# SLC25A22 (Mitochondrial glutamate carrier 1) in Homo sapiens (entries 1 to 267 of 803)

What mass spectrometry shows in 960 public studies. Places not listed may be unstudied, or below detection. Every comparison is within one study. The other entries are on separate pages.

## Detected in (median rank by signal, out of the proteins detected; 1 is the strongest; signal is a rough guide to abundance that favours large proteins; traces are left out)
- temporal cortex  rank 200 of 4800 (2 studies, 180 to 220)
- NUGC-4 cells  rank 150 of 2300 (1 study)
- CA1 region of hippocampus  rank 250 of 5300 (1 study)
- hippocampus  rank 220 of 4100 (4 studies, 180 to 680)
- entorhinal cortex  rank 260 of 4800 (1 study)
- cerebral cortex  rank 380 of 5500 (5 studies, 170 to 560)
- temporal lobe  rank 320 of 3800 (1 study)
- retina  rank 340 of 4100 (2 studies, 290 to 380)
- iPSC-derived midbrain progenitor cells  rank 460 of 6700 (1 study)
- prefrontal cortex  rank 400 of 5000 (2 studies, 340 to 450)
- brain organoids (Homo sapiens with Oropouche virus)  rank 420 of 5200 (1 study)
- perirhinal cortex  rank 440 of 4900 (1 study)
- brain  rank 440 of 4300 (6 studies, 35 to 1400)
- HD-MB03 cells  rank 480 of 4300 (2 studies, 390 to 570)
- premotor cortex  rank 440 of 3700 (1 study)
- Merkel cell carcinoma xenograft tumor (Homo sapiens with Mus musculus)  rank 780 of 11000 (1 study)
- OV231 cells  rank 640 of 7200 (1 study)
- parietal cortex  rank 470 of 3700 (1 study)
- pancreatic islets  rank 610 of 5800 (2 studies, 430 to 780)
- LGG275 astrocytoma cells  rank 620 of 5300 (1 study)
- Purkinje cells  rank 510 of 3400 (1 study)
- prostate tumor orthograft (Homo sapiens with Mus musculus)  rank 480 of 3000 (1 study)
- PSN1 cells  rank 860 of 8900 (1 study)
- skin tumor  rank 740 of 6500 (1 study)
- KM12SM cells  rank 750 of 6700 (1 study)
- occipital cortex  rank 570 of 3800 (1 study)
- pheochromocytoma cells  rank 550 of 3600 (1 study)
- LNCaP AI cells  rank 760 of 6700 (1 study)
- frontal cortex  rank 550 of 3500 (6 studies, 220 to 2000)
- amygdala  rank 400 of 1700 (1 study)
- cerebellum  rank 610 of 3700 (5 studies, 500 to 760)
- exocrine pancreas  rank 790 of 5800 (2 studies, 750 to 840)
- iPSC-derived dopaminergic neurons  rank 1000 of 8800 (1 study)
- substantia nigra  rank 620 of 3200 (4 studies, 420 to 1100)
- hippocampal graft (Homo sapiens with Mus musculus)  rank 970 of 7600 (1 study)
- middle temporal gyrus  rank 640 of 3200 (1 study)
- NCI-H23 cells  rank 890 of 6100 (2 studies, 730 to 1100)
- prostate cancer cells  rank 1000 of 8400 (2 studies, 670 to 1400)
- CHLA-266 cells  rank 620 of 2700 (1 study)
- white matter  rank 670 of 3100 (4 studies, 280 to 1000)
- iPSC-derived midbrain dopaminergic neurons  rank 990 of 6800 (2 studies, 940 to 1000)
- motor cortex  rank 670 of 3000 (1 study)
- D283 Med cells  rank 1200 of 9600 (1 study)
- sensorimotor cortex  rank 720 of 3200 (1 study)
- iPSC-derived neurons  rank 1100 of 6900 (5 studies, 610 to 1400)
- dentate gyrus  rank 900 of 4900 (1 study)
- proximal tubular epithelial cells  rank 1000 of 6400 (1 study)
- pancreas  rank 880 of 4400 (4 studies, 810 to 2500)
- gastric cancer cell lines  rank 1200 of 7500 (1 study)
- cerebellar cortex  rank 520 of 1500 (1 study)
- KM12C cells  rank 1100 of 6800 (1 study)
- A2780 cells  rank 1200 of 7300 (3 studies, 980 to 1900)
- LNCaP cells  rank 970 of 5000 (8 studies, middle half 710 to 1400)
- NUGC cells  rank 660 of 2200 (1 study)
- neurons  rank 1100 of 5800 (1 study)
- HT-29 cells  rank 1200 of 7100 (6 studies, 840 to 2400)
- SU.86.86 cells  rank 1300 of 7900 (1 study)
- cultured cancer cells  rank 1300 of 8300 (1 study)
- BT40 cells  rank 980 of 4600 (1 study)
- MDA-MB-435 cells  rank 640 of 2000 (1 study)
- craniopharyngioma  rank 870 of 3600 (1 study)
- MKN45 cells  rank 720 of 2400 (1 study)
- temporal artery  rank 960 of 4200 (1 study)
- SW1463 cells  rank 1400 of 8600 (1 study)
- induced neurons  rank 1300 of 6700 (4 studies, 820 to 3100)
- DKFZ-BT40 cells  rank 1200 of 5600 (1 study)
- 2-cell embryo  rank 1200 of 6100 (1 study)
- hepatocytes  rank 930 of 3500 (7 studies, 590 to 1600)
- myospheres  rank 790 of 2500 (1 study)
- PEO1 cells  rank 1300 of 6300 (1 study)
- BE(2)-C cells  rank 1400 of 7400 (1 study)
- hepatic stellate cells  rank 1300 of 6400 (1 study)
- OV81.2 cells  rank 1400 of 7200 (1 study)
- medulloblastoma  rank 1400 of 7700 (2 studies, 1300 to 1500)
- double-positive cells  rank 1200 of 5800 (1 study)
- CD4+ CAR-T cells  rank 1200 of 5100 (1 study)
- iPSC-derived cardioids  rank 1100 of 4600 (1 study)
- SF188 cells  rank 880 of 2800 (1 study)
- Calu-3 cells  rank 1400 of 7400 (2 studies, 1200 to 1700)
- ReN-derived astrocytes  rank 820 of 2300 (1 study)
- NCI-H660 cells  rank 1600 of 9500 (1 study)
- valve interstitial cells  rank 1500 of 7600 (1 study)
- primary hepatocytes  rank 1300 of 5400 (2 studies, 710 to 1800)
- medulloblastoma tumor  rank 1600 of 8300 (1 study)
- 22Rv1 cells  rank 1200 of 5100 (8 studies, middle half 1000 to 1400)
- kidney endothelial cells  rank 1600 of 8500 (1 study)
- olfactory bulb  rank 950 of 3000 (2 studies, 620 to 1300)
- rectal cancer  rank 1100 of 4000 (1 study)
- jejunal enterocytes  rank 1400 of 6200 (1 study)
- OE19 cells  rank 990 of 3200 (1 study)
- HT-1080 cells  rank 1200 of 5000 (5 studies, 340 to 2000)
- CD4+ T cells  rank 1500 of 7700 (2 studies, 530 to 2600)
- N/TERT-1 keratinocytes  rank 1500 of 6900 (1 study)
- EA.hy926 cells  rank 1600 of 7900 (2 studies, 1200 to 1900)
- NCI-H929 cells  rank 1600 of 8500 (1 study)
- RH36 cells  rank 1200 of 4300 (1 study)
- SUM159PT cells  rank 1300 of 5600 (5 studies, 1200 to 3100)
- iPSC-derived astrocytes  rank 1500 of 6800 (4 studies, 610 to 3800)
- cultured adipocytes  rank 1400 of 6000 (1 study)
- H441 cells  rank 1600 of 7600 (3 studies, 1100 to 1900)
- lung endothelial cells  rank 1700 of 8500 (1 study)
- differentiated neural progenitor cells  rank 1400 of 5900 (1 study)
- Capan-2 cells  rank 1300 of 4900 (1 study)
- midbrain organoids  rank 1200 of 4400 (2 studies, 980 to 1400)
- H4 cells  rank 1300 of 5100 (1 study)
- SK-MEL-2 cells  rank 1500 of 6600 (1 study)
- MEG-01 cells  rank 1600 of 7300 (2 studies, 1100 to 2000)
- RD cells  rank 1600 of 7700 (2 studies, 1300 to 2000)
- A431 cells  rank 1400 of 6200 (4 studies, 840 to 2500)
- PC-3 cells  rank 1500 of 6400 (9 studies, middle half 1300 to 1700)
- WaGa cells (Homo sapiens with Merkel cell polyomavirus)  rank 1200 of 4200 (1 study)
- KCNR cells  rank 1700 of 8700 (1 study)
- Mast97 cells  rank 1700 of 8700 (1 study)
- neural progenitor cells  rank 1500 of 6500 (4 studies, 1300 to 2000)
- OVSAHO cells  rank 1300 of 5000 (1 study)
- dorsolateral prefrontal cortex  rank 1000 of 2800 (1 study)
- breast tumor  rank 1300 of 4400 (4 studies, 1200 to 2600)
- ME-1 cells  rank 1500 of 5800 (1 study)
- cortical organoids  rank 1400 of 4900 (4 studies, 930 to 2100)
- SH-SY5Y cells  rank 1700 of 7500 (12 studies, middle half 1500 to 2100)
- pericytes  rank 1600 of 6500 (1 study)
- bladder cancer cell lines  rank 1400 of 4900 (1 study)
- SCC-25 cells  rank 1100 of 3300 (1 study)
- TT cells  rank 1800 of 8100 (1 study)
- SK-N-BE(2) cells (Homo sapiens with Human alphaherpesvirus 3)  rank 1500 of 5600 (1 study)
- cardiac endothelial cells  rank 1900 of 8400 (1 study)
- adipocytes  rank 1200 of 3700 (2 studies, 910 to 1600)
- cholangiocytes  rank 1800 of 7500 (1 study)
- H226 cells  rank 1100 of 3100 (1 study)
- GAMG cells  rank 1700 of 7000 (2 studies)
- acute myeloid leukemia cells  rank 1300 of 4300 (1 study)
- SKOV3-IP1 cells  rank 1600 of 6300 (1 study)
- pericytes (Homo sapiens with Human immunodeficiency virus 1 with Severe acute respiratory syndrome coronavirus 2)  rank 1700 of 6500 (1 study)
- SW620 cells  rank 1700 of 6500 (5 studies, 680 to 3100)
- iPSC-derived cortical neurons  rank 1500 of 5500 (2 studies, 1300 to 1800)
- CD8+ CAR-T cells  rank 1700 of 6400 (1 study)
- BT-474 cells  rank 1800 of 7700 (2 studies, 1700 to 1900)
- Panc-1 cells  rank 1600 of 5900 (7 studies, 450 to 3500)
- RD cells (Homo sapiens with Enterovirus A71)  rank 1100 of 2600 (1 study)
- telencephalic organoids  rank 1600 of 5900 (1 study)
- osteosarcoma cells  rank 1800 of 7100 (1 study)
- blood outgrowth endothelial cells  rank 1900 of 8300 (1 study)
- SK-BR-3 cells  rank 1400 of 4400 (2 studies)
- BT12 cells  rank 1000 of 2400 (1 study)
- SK-N-BE(2) cells  rank 1700 of 6600 (2 studies, 1400 to 2000)
- 143B cells  rank 1400 of 4500 (1 study)
- U-87 MG cells  rank 1500 of 5200 (4 studies, 710 to 2400)
- OVCAR-3 cells  rank 2000 of 8700 (2 studies, 1700 to 2200)
- H460 cells  rank 1700 of 6500 (1 study)
- occipital artery  rank 1400 of 4200 (1 study)
- MKL-1 cells (Homo sapiens with Merkel cell polyomavirus)  rank 1300 of 3900 (1 study)
- liver endothelial cells  rank 2000 of 8400 (1 study)
- fibroblasts (Homo sapiens with Human betaherpesvirus 5)  rank 1800 of 6900 (1 study)
- SNU-423 cells  rank 1800 of 6600 (1 study)
- BLM cells  rank 1900 of 7700 (1 study)
- germinal vesicle oocytes  rank 1700 of 6000 (1 study)
- MD55A3 cells  rank 1900 of 7700 (1 study)
- glioma stem cells  rank 1800 of 7000 (3 studies, 1800 to 3700)
- pericytes (Homo sapiens with Severe acute respiratory syndrome coronavirus 2)  rank 1800 of 6500 (1 study)
- T24 cells  rank 1700 of 5700 (3 studies, 1500 to 2900)
- MDA-MB-231-LM2 cells  rank 1600 of 5600 (1 study)
- MCF10A cells  rank 1600 of 5600 (9 studies, middle half 1500 to 2000)
- Huh1 cells  rank 1700 of 5900 (2 studies, 1100 to 2300)
- Kasumi-1 cells  rank 1700 of 5900 (1 study)
- gingival fibroblasts (Homo sapiens with Human alphaherpesvirus 1)  rank 1600 of 5200 (1 study)
- MAST109 cells  rank 2100 of 8700 (1 study)
- LS180 cells  rank 2300 of 11000 (1 study)
- OECM-1 cells  rank 1800 of 6700 (1 study)
- KG-1 cells  rank 1700 of 6000 (1 study)
- KYSE-270 cells  rank 2000 of 8300 (1 study)
- RKO cells  rank 1800 of 6500 (6 studies, 1300 to 2200)
- JJN-3 cells  rank 2100 of 8400 (1 study)
- HaCaT cells  rank 1600 of 4900 (6 studies, 870 to 1800)
- low-grade serous ovarian carcinoma cell lines  rank 1700 of 5500 (1 study)
- aortic endothelial cells  rank 2100 of 8600 (1 study)
- ChiPS4 cells  rank 1400 of 3900 (1 study)
- brain endothelial cells  rank 2100 of 8500 (1 study)
- LP-1 cells  rank 2100 of 8100 (1 study)
- Calu-3 cells (Homo sapiens with Severe acute respiratory syndrome coronavirus 2)  rank 2000 of 7400 (4 studies, 1400 to 3800)
- iPSC-derived cardiac cells  rank 1900 of 6800 (1 study)
- high-grade glioma  rank 1300 of 3500 (2 studies, 1100 to 1600)
- giant cell tumor of bone cells  rank 1900 of 7000 (1 study)
- 1411H cells  rank 1000 of 2100 (1 study)
- EGI-1 cells  rank 1800 of 5800 (1 study)
- brown adipocytes  rank 1300 of 3100 (1 study)
- KG-1a cells  rank 1800 of 6000 (1 study)
- JHOC-5 cells  rank 1900 of 6900 (2 studies, 1800 to 2100)
- cerebral organoids  rank 1800 of 6100 (7 studies, 920 to 3800)
- KMS-34 cells  rank 1600 of 4700 (1 study)
- LS1034 cells  rank 2100 of 7900 (1 study)
- H4 neuroglioma cells  rank 1400 of 3500 (1 study)
- DLD-1 cells  rank 1600 of 4600 (7 studies, 1200 to 1800)
- head and neck squamous cell carcinoma tumor  rank 2200 of 9200 (1 study)
- SiHa cells (Homo sapiens with Human papillomavirus type 16)  rank 1500 of 3900 (1 study)
- A549 cells (Homo sapiens with Influenza A virus)  rank 2000 of 7100 (4 studies, 1700 to 2500)
- RPMI-8226 cells  rank 1900 of 6200 (2 studies, 1600 to 2200)
- tumor pericytes  rank 1800 of 5600 (1 study)
- kidney tubular epithelial cells  rank 2300 of 9200 (1 study)
- endothelial colony forming cells  rank 2200 of 8300 (1 study)
- HaCaT cells (Homo sapiens with Human alphaherpesvirus 1)  rank 1800 of 5800 (1 study)
- iPSC-derived neuronal cells  rank 2100 of 7600 (1 study)
- MV4-11 cells  rank 2000 of 7000 (4 studies, 1500 to 3100)
- H1299 cells  rank 2100 of 7300 (3 studies, 1400 to 2800)
- LS174T cells  rank 1700 of 4700 (2 studies, 1400 to 1900)
- hESC-derived organoids  rank 2000 of 7200 (1 study)
- THP-1 cells (Homo sapiens with Semliki Forest virus)  rank 1700 of 4900 (1 study)
- kidney  rank 1700 of 4800 (2 studies, 1600 to 1700)
- enteroids  rank 1900 of 6300 (1 study)
- liver metastasis  rank 2000 of 7000 (1 study)
- liver sinusoidal endothelial cells  rank 2000 of 6800 (1 study)
- HepaRG cells  rank 1200 of 2400 (1 study)
- DKFZ-BT66 cells  rank 1900 of 5700 (1 study)
- KURAMOCHI cells  rank 1800 of 5100 (1 study)
- dermal fibroblasts  rank 1900 of 6100 (4 studies, 1500 to 2700)
- HCT116 cells  rank 1900 of 5700 (29 studies, middle half 1700 to 2200)
- HPAF-II cells  rank 1400 of 3400 (2 studies, 1300 to 1600)
- blastocyst  rank 1900 of 5800 (1 study)
- skeletal muscle myotubes  rank 1400 of 3400 (2 studies, 960 to 1900)
- ovarian carcinoma  rank 1600 of 4400 (1 study)
- oral squamous cell carcinoma  rank 1700 of 4600 (1 study)
- pancreatic stroma  rank 1800 of 5300 (1 study)
- VM-Cub-1 cells  rank 1200 of 2400 (1 study)
- hepatocyte spheroids  rank 1400 of 3200 (3 studies, 940 to 1700)
- UPMM3 cells  rank 1400 of 3200 (1 study)
- cortical neurons  rank 1200 of 2200 (1 study)
- low-grade serous ovarian cancer cells  rank 1500 of 3400 (1 study)
- embryonic stem cells  rank 2100 of 7100 (6 studies, 1400 to 3000)
- MDA-MB-231 cells  rank 1800 of 4800 (28 studies, middle half 1300 to 2100)
- Huh7 cells  rank 2200 of 7300 (10 studies, middle half 1800 to 3700)
- colorectal tumor  rank 2300 of 8000 (2 studies, 2100 to 2500)
- UPMM2 cells  rank 1400 of 3000 (1 study)
- induced pluripotent stem cells  rank 2200 of 7300 (15 studies, middle half 2000 to 2800)
- brainstem  rank 1600 of 4000 (1 study)
- OMM2.3 cells  rank 1500 of 3300 (1 study)
- MFM223 and MDA-MB-231 cells  rank 2100 of 6900 (1 study)
- Hs 578T cells  rank 1900 of 5800 (1 study)
- A375R cells  rank 1900 of 5600 (1 study)
- A375 cells  rank 2000 of 5900 (14 studies, middle half 1400 to 2600)
- UM-UC-3 cells  rank 1600 of 4100 (2 studies, 1400 to 1900)
- stem cell-derived islets  rank 1800 of 4700 (1 study)
- osteoblasts  rank 2200 of 7100 (1 study)
- HepG2 cells  rank 2100 of 6400 (18 studies, middle half 1800 to 2500)
- trophectoderm stem cells  rank 1400 of 3000 (1 study)
- SCC13 cells  rank 1700 of 4400 (1 study)
- glioblastoma cells  rank 2100 of 6800 (4 studies, 1500 to 4100)
- paraganglioma  rank 1500 of 3500 (1 study)
- liver  rank 1800 of 4800 (18 studies, middle half 1500 to 2300)
- pancreatic stellate cells  rank 1700 of 4200 (1 study)
- MO3.13 cells  rank 1500 of 3100 (1 study)
- PeTa cells  rank 1600 of 3700 (1 study)
- LN-229 cells  rank 1400 of 2900 (1 study)
- T-ALL cells  rank 2300 of 7500 (1 study)
- cervical squamous cell carcinoma cells  rank 2100 of 6300 (1 study)
- iPSC-derived neural cells  rank 2400 of 8300 (1 study)
- Caco-2 cells  rank 2000 of 5900 (2 studies, 1800 to 2300)
- A673 cells  rank 2000 of 5900 (2 studies, 2000 to 2100)
- THP-1 macrophages  rank 2000 of 5500 (6 studies, 1300 to 3800)
- NT2-D1 cells  rank 1900 of 4800 (1 study)
- neural stem cells  rank 2500 of 8400 (2 studies, 1600 to 3300)
- peripheral blood leukemia cells  rank 2000 of 5600 (3 studies)
- HFF-1 cells (Homo sapiens with Human betaherpesvirus 5)  rank 1900 of 5100 (1 study)
- epithelial cells  rank 1400 of 2900 (1 study)
- pancreatic neuroendocrine neoplasm  rank 2200 of 7000 (1 study)
- WM-266-4 cells  rank 1300 of 2500 (1 study)
- MOLM-13 cells  rank 2100 of 5800 (3 studies, 1700 to 3200)
- Hep3B2.1-7 cells  rank 2200 of 6600 (1 study)
- intestinal epithelial cell monolayers  rank 2000 of 5500 (1 study)